Title: Staphylococcus aureus Schlafen AlbA-2 domain-containing protein (SAUSA300_0042) [A0A0H2XH92]

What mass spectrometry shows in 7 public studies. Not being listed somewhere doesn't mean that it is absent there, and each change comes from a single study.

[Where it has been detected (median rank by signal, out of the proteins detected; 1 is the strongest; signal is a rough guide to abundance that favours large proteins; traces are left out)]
  cultured cells [#620 of 1400 (6 studies, 490 to 850)]

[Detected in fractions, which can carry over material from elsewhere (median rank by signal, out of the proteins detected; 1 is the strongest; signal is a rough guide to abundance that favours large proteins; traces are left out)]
  cultured cells, culture medium [#320 of 1400 (1 study)]

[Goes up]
  Stk1 (pknB) disruption vs control sdrE disruption [Staphylococcus aureus USA300 JE2 transposon mutants grown overnight in Todd Hewitt broth]: 2-fold (n=4)
  growth on bovine serum vs growth on BHI [Staphylococcus aureus JE2 (MRSA) cultures grown on agar]: 1.8-fold (n=5)
  growth in milk vs growth on BHI [Staphylococcus aureus JE2 (MRSA) cultures grown on agar]: 2.7-fold (n=5)
  growth in milk vs growth on bovine serum [Staphylococcus aureus JE2 (MRSA) cultures grown on agar]: 1.6-fold (n=5)